Methionine--tRNA ligase (metG) in Rhizobium favelukesii [W6RCV3]

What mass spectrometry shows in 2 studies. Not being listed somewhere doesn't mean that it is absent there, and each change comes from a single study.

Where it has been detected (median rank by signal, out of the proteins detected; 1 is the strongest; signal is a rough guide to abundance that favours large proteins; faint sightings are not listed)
- cultured cells; no. 550 of 3300 (1 study)

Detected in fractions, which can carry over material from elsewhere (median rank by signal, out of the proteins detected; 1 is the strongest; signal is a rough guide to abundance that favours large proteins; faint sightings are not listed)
- cultured cells, cytosol; no. 160 of 1800 (1 study)
- cultured cells, culture medium; no. 290 of 1000 (1 study)
- cultured cells, membranes; no. 700 of 2800 (1 study)